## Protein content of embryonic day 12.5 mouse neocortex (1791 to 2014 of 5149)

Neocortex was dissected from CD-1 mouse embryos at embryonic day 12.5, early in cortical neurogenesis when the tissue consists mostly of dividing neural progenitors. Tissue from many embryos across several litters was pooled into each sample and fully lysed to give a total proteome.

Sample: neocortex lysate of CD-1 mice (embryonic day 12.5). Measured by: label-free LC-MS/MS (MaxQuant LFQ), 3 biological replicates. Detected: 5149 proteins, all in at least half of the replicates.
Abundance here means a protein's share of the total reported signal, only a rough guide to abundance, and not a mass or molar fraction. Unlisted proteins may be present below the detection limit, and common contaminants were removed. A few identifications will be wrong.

rank	gene	protein	abundance (ppm)
1791	Thoc6	THO complex subunit 6 homolog	70
1792	Pmm2	Phosphomannomutase 2	70
1793	Cops6	COP9 signalosome complex subunit 6	70
1794	Tars3	Threonine--tRNA ligase 2, cytoplasmic	70
1795	Cdc123	Translation initiation factor eIF2 assembly protein	70
1796	Appl1	DCC-interacting protein 13-alpha	70
1797	Bag2	BAG family molecular chaperone regulator 2	70
1798	Hdac6	Protein deacetylase HDAC6	70
1799	Zcchc3	Zinc finger CCHC domain-containing protein 3	70
1800	Strip1	Striatin-interacting protein 1	70
1801	Tm9sf4	Transmembrane 9 superfamily member 4	70
1802	Cdk4	Cyclin-dependent kinase 4	70
1803	Nxn	Nucleoredoxin	69
1804	Adi1	Acireductone dioxygenase	69
1805	Hbs1l	HBS1-like protein	69
1806	Chmp2a	Charged multivesicular body protein 2a	69
1807	Ddi2	Protein DDI1 homolog 2	69
1808	Osgep	tRNA N6-adenosine threonylcarbamoyltransferase	69
1809	Sec16a	Protein transport protein Sec16A	69
1810	Bysl	Bystin	69
1811	Usp11	Ubiquitin carboxyl-terminal hydrolase 11	69
1812	Tmod2	Tropomodulin-2	69
1813	Luc7l	Putative RNA-binding protein Luc7-like 1	69
1814	Usp19	Ubiquitin carboxyl-terminal hydrolase 19	69
1815	Uqcrfs1	Cytochrome b-c1 complex subunit Rieske, mitochondrial	68
1816	Uba5	Ubiquitin-like modifier-activating enzyme 5	68
1817	Erc1	ELKS/Rab6-interacting/CAST family member 1	68
1818	Por	NADPH--cytochrome P450 reductase	68
1819	Rabgap1	Rab GTPase-activating protein 1	68
1820	Tpm1	Tropomyosin 1, alpha	68
1821	Ddx50	ATP-dependent RNA helicase DDX50	68
1822	Q91V76	Ester hydrolase C11orf54 homolog	68
1823	Prpsap1	Phosphoribosyl pyrophosphate synthase-associated protein 1	68
1824	Ublcp1	Ubiquitin-like domain-containing CTD phosphatase 1	68
1825	Cul2	Cullin-2	68
1826	Prex1	Phosphatidylinositol 3,4,5-trisphosphate-dependent Rac exchanger 1 protein	68
1827	Nsd1	Histone-lysine N-methyltransferase, H3 lysine-36 specific	68
1828	Pold3	DNA polymerase delta subunit 3	68
1829	Tomm34	Mitochondrial import receptor subunit TOM34	68
1830	Rcn3	Reticulocalbin-3	68
1831	Septin5	Septin-5	67
1832	Pdcl3	Phosducin-like protein 3	67
1833	Polr1c	DNA-directed RNA polymerases I and III subunit RPAC1	67
1834	Polr2d	DNA-directed RNA polymerase II subunit RPB4	67
1835	Drap1	Dr1-associated corepressor	67
1836	Gna13	Guanine nucleotide-binding protein subunit alpha-13	67
1837	Lrpap1	Alpha-2-macroglobulin receptor-associated protein	67
1838	Sort1	Sortilin	67
1839	Htatsf1	17S U2 SnRNP complex component HTATSF1	67
1840	Sh3glb1	Endophilin-B1	67
1841	Bop1	Ribosome biogenesis protein BOP1	67
1842	Emc2	ER membrane protein complex subunit 2	67
1843	Klc4	Kinesin light chain 4	67
1844	Exosc7	Exosome complex exonuclease RRP42	67
1845	Msto1	Protein misato homolog 1	67
1846	Xpot	Exportin-T	66
1847	Rbm12b2	RNA-binding protein 12B-B	66
1848	Hdhd2	Haloacid dehalogenase-like hydrolase domain-containing protein 2	66
1849	Babam2	BRISC and BRCA1-A complex member 2	66
1850	Tnfaip8	Tumor necrosis factor alpha-induced protein 8	66
1851	Hspbp1	Hsp70-binding protein 1	66
1852	Meis2/Meis1	Homeobox protein Meis2	66
1853	Strn3	Striatin-3	66
1854	Rpap1	RNA polymerase II-associated protein 1	66
1855	Dtymk	Thymidylate kinase	65
1856	Pole	DNA polymerase epsilon catalytic subunit A	65
1857	Mtr	Methionine synthase	65
1858	Ythdf3	YTH domain-containing family protein 3	65
1859	Srp14	Signal recognition particle 14 kDa protein	65
1860	Asrgl1	Isoaspartyl peptidase/L-asparaginase	65
1861	Skic2	Superkiller complex protein 2	65
1862	Irf2bp1	Interferon regulatory factor 2-binding protein 1	65
1863	Ppp4r2	Serine/threonine-protein phosphatase 4 regulatory subunit 2	65
1864	Ap1s1	AP-1 complex subunit sigma-1A	65
1865	Snrpd1	Small nuclear ribonucleoprotein Sm D1	65
1866	Ahsa2	Activator of 90 kDa heat shock protein ATPase homolog 2	65
1867	Gsn	Gelsolin	65
1868	Hdac1	Histone deacetylase 1	65
1869	Ago2	Protein argonaute-2	65
1870	Ptprz1	Receptor-type tyrosine-protein phosphatase zeta	65
1871	Eif2b2	Translation initiation factor eIF2B subunit beta	65
1872	Rnf214	RING finger protein 214	65
1873	Palm	Paralemmin-1	65
1874	Pwp1	Periodic tryptophan protein 1 homolog	64
1875	Apip	Methylthioribulose-1-phosphate dehydratase	64
1876	Wdr33	pre-mRNA 3' end processing protein WDR33	64
1877	Dcaf1	DDB1- and CUL4-associated factor 1	64
1878	Tmed4	Transmembrane emp24 domain-containing protein 4	64
1879	Flii	Protein flightless-1 homolog	64
1880	Hpf1	Histone PARylation factor 1	64
1881	Txndc9	Thioredoxin domain-containing protein 9	64
1882	Fkbp8	Peptidyl-prolyl cis-trans isomerase FKBP8	64
1883	Smap1	Stromal membrane-associated protein 1	64
1884	Cttnbp2nl	CTTNBP2 N-terminal-like protein	64
1885	Bag1	BAG family molecular chaperone regulator 1	64
1886	Dido1	Death-inducer obliterator 1	64
1887	Efhd2	EF-hand domain-containing protein D2	64
1888	Saal1	Protein SAAL1	64
1889	Sh3bgrl3	SH3 domain-binding glutamic acid-rich-like protein 3	63
1890	Ebna1bp2	Probable rRNA-processing protein EBP2	63
1891	Ank2	Ankyrin 2, brain	63
1892	Eci2	Enoyl-CoA delta isomerase 2	63
1893	Strn4	Striatin-4	63
1894	Gar1	H/ACA ribonucleoprotein complex subunit 1	63
1895	Vps45	Vacuolar protein sorting-associated protein 45	63
1896	Mdp1	Magnesium-dependent phosphatase 1	63
1897	Rbfox2	RNA binding protein fox-1 homolog 2	63
1898	Ctsz	Cathepsin Z	63
1899	Lsm14b	Protein LSM14 homolog B	63
1900	Zbtb18	Zinc finger and BTB domain-containing protein 18	63
1901	Galnt2	Polypeptide N-acetylgalactosaminyltransferase 2	63
1902	Wdr36	WD repeat domain 36	63
1903	Prpf38b	Pre-mRNA-splicing factor 38B	63
1904	Rad51	DNA repair protein RAD51 homolog 1	62
1905	Ppm1a	Protein phosphatase 1A	62
1906	Arih1	E3 ubiquitin-protein ligase ARIH1	62
1907	Zwint	Outer kinetochore KNL1 complex subunit ZWINT	62
1908	Fryl	FRY like transcription coactivator	62
1909	Serpina6	Corticosteroid-binding globulin	62
1910	Rae1	mRNA export factor	62
1911	QNG1	Queuosine 5'-phosphate N-glycosylase/hydrolase	62
1912	Mms19	MMS19 nucleotide excision repair protein homolog	62
1913	Atxn7l3b	Ataxin-7-like protein 3B	62
1914	Ppp1r8	Nuclear inhibitor of protein phosphatase 1	62
1915	Eefsec	Selenocysteine-specific elongation factor	62
1916	Wdr5	WD repeat-containing protein 5	62
1917	Bpnt1	3'(2'),5'-bisphosphate nucleotidase 1	62
1918	Pycr2	Pyrroline-5-carboxylate reductase 2	62
1919	Itga6	Integrin alpha-6	62
1920	Dnajc24	DnaJ homolog subfamily C member 24	62
1921	Pex19	Peroxisomal biogenesis factor 19	62
1922	Ssu72	RNA polymerase II subunit A C-terminal domain phosphatase SSU72	62
1923	Sod2	Superoxide dismutase [Mn], mitochondrial	61
1924	Sltm	SAFB-like transcription modulator	61
1925	Cit	Citron Rho-interacting kinase	61
1926	Aspscr1	Tether containing UBX domain for GLUT4	61
1927	Csnk1a1	Casein kinase I isoform alpha	61
1928	Prc1	Protein regulator of cytokinesis 1	61
1929	Pkn2	Serine/threonine-protein kinase N2	61
1930	Zc3h14	Zinc finger CCCH domain-containing protein 14	61
1931	Nelfb	Negative elongation factor B	61
1932	Dip2b	Disco-interacting protein 2 homolog B	61
1933	Prim2	DNA primase large subunit	61
1934	Ccdc124	Coiled-coil domain-containing protein 124	61
1935	Kntc1	Kinetochore-associated protein 1	61
1936	Tcf4	Transcription factor 4	61
1937	Nid2	Nidogen-2	61
1938	Cnot3	CCR4-NOT transcription complex subunit 3	61
1939	Ptpn12	Tyrosine-protein phosphatase non-receptor type 12	61
1940	Skic3	Superkiller complex protein 3	61
1941	Serpina1c/Serpina1a	Alpha-1-antitrypsin 1-3	61
1942	Hp1bp3	Heterochromatin protein 1-binding protein 3	61
1943	Cpd	Carboxypeptidase D	61
1944	Cd2bp2	CD2 antigen cytoplasmic tail-binding protein 2	61
1945	Vps4a	Vacuolar protein sorting-associated protein 4A	61
1946	Ppp4c	Serine/threonine-protein phosphatase 4 catalytic subunit	61
1947	Kpna4	Importin subunit alpha-3	61
1948	Dr1	Protein Dr1	61
1949	Nfia	Nuclear factor 1 A-type	60
1950	Pin4	Peptidyl-prolyl cis-trans isomerase NIMA-interacting 4	60
1951	Cyfip1	Cytoplasmic FMR1-interacting protein 1	60
1952	Cask	Peripheral plasma membrane protein CASK	60
1953	Spin1	Spindlin-1	60
1954	Atg4b	Cysteine protease ATG4B	60
1955	Mapre2	Microtubule-associated protein RP/EB family member 2	60
1956	Psmg2	Proteasome assembly chaperone 2	60
1957	Pmpcb	Mitochondrial-processing peptidase subunit beta	60
1958	Emc8	ER membrane protein complex subunit 8	60
1959	Stk39	STE20/SPS1-related proline-alanine-rich protein kinase	60
1960	Cyc1	Cytochrome c1, heme protein, mitochondrial	60
1961	Ndufs6	NADH dehydrogenase [ubiquinone] iron-sulfur protein 6, mitochondrial	60
1962	Gtf3c3	General transcription factor IIIC, polypeptide 3	60
1963	Rock1	Rho-associated protein kinase 1	60
1964	Ppp1r12a	Protein phosphatase 1 regulatory subunit 12A	60
1965	Tsr2	Pre-rRNA-processing protein TSR2 homolog	60
1966	Polr2m	Polymerase (RNA) II (DNA directed) polypeptide M	60
1967	Vdac3	Non-selective voltage-gated ion channel VDAC3	60
1968	Pqbp1	Polyglutamine-binding protein 1	59
1969	Enoph1	Enolase-phosphatase E1	59
1970	Frg1	Protein FRG1	59
1971	Mcam	Cell surface glycoprotein MUC18	59
1972	Vac14	Protein VAC14 homolog	59
1973	Wnk2	Serine/threonine-protein kinase WNK2	59
1974	Atp6v1f	V-type proton ATPase subunit F	59
1975	Setdb1	Histone-lysine N-methyltransferase SETDB1	59
1976	Anapc7	Anaphase-promoting complex subunit 7	59
1977	Nhp2	H/ACA ribonucleoprotein complex subunit 2	59
1978	Prr36	Proline rich 36	59
1979	Hras	GTPase HRas	59
1980	Farp1	FERM, ARHGEF and pleckstrin domain-containing protein 1	59
1981	2410002F23Rik	RIKEN cDNA 2410002F23 gene	59
1982	Gpc2	Glypican-2	59
1983	Thoc3	THO complex subunit 3	59
1984	Mllt11	Protein AF1q	59
1985	Slfn9	Schlafen family member 9	59
1986	Nit1	Deaminated glutathione amidase	59
1987	Map1lc3b	Microtubule-associated protein 1 light chain 3 beta	59
1988	Ahsp	Alpha-hemoglobin-stabilizing protein	59
1989	Pola2	DNA polymerase alpha subunit B	59
1990	Vta1	Vacuolar protein sorting-associated protein VTA1 homolog	59
1991	Timeless	Protein timeless homolog	59
1992	Blvrb	Flavin reductase (NADPH)	58
1993	Pou3f3/Pou3f4	POU domain, class 3, transcription factor 3	58
1994	Arfgap1	ADP-ribosylation factor GTPase-activating protein 1	58
1995	Atg3	Ubiquitin-like-conjugating enzyme ATG3	58
1996	Tm9sf2	Transmembrane 9 superfamily member 2	58
1997	Gfpt1	Glutamine--fructose-6-phosphate aminotransferase [isomerizing] 1	58
1998	Tbl3	Transducin beta-like protein 3	58
1999	Mthfd1l	Monofunctional C1-tetrahydrofolate synthase, mitochondrial	58
2000	Stag1	Cohesin subunit SA-1	58
2001	Dimt1	Dimethyladenosine transferase	58
2002	Lima1	LIM domain and actin-binding protein 1	58
2003	Atad3a	ATPase family AAA domain-containing protein 3A	58
2004	Pnkp	Bifunctional polynucleotide phosphatase/kinase	58
2005	Htt	Huntingtin	58
2006	Ube2v2	Ubiquitin-conjugating enzyme E2 variant 2	58
2007	Prune1	Exopolyphosphatase PRUNE1	58
2008	Capns1	Calpain small subunit 1	57
2009	Psme2	Proteasome activator complex subunit 2	57
2010	Ints4	Integrator complex subunit 4	57
2011	Eif1b	Eukaryotic translation initiation factor 1b	57
2012	Letm1	Mitochondrial proton/calcium exchanger protein	57
2013	Tma7	Translation machinery-associated protein 7	57
2014	Spats2	Spermatogenesis-associated serine-rich protein 2	57